Putative carboxyvinyl-carboxyphosphonate phosphorylmutase (PA14_16740), Pseudomonas aeruginosa [A0A0H2ZDL2]

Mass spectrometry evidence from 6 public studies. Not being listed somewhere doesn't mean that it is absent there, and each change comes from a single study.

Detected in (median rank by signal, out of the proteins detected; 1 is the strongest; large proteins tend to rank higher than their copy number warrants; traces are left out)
cultured cells: no. 980 of 2700 (5 studies, 540 to 1700)

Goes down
Pseudomonas aeruginosa UCBPP-PA14 cells in MOPS minimal medium | nutrient-replete growth vs 48 h nitrogen starvation | 3.4-fold (n=4)
Pseudomonas aeruginosa PA14 liquid cultures | 3 h vs 1 h of growth | 1.8-fold (n=4)